# EFM7 (Note:Similar to EFM7 Protein N-terminal and lysine N-methyltransferase EFM7 (Yarrowia lipolytica (strain CLIB 122 / E 150))) in Yarrowia lipolytica

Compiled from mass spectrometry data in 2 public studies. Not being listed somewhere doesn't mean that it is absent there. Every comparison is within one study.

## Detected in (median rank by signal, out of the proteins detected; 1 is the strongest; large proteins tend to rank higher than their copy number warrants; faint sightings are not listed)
- cultured cells: #1400 of 4300 (2 studies, 1300 to 1600)

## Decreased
- 29 h vs 8 h, in Yarrowia lipolytica W29 cells in a time-course culture: 1.3x (n=2)
- 50 h vs 8 h, in Yarrowia lipolytica W29 cells in a time-course culture: 1.6x (n=3)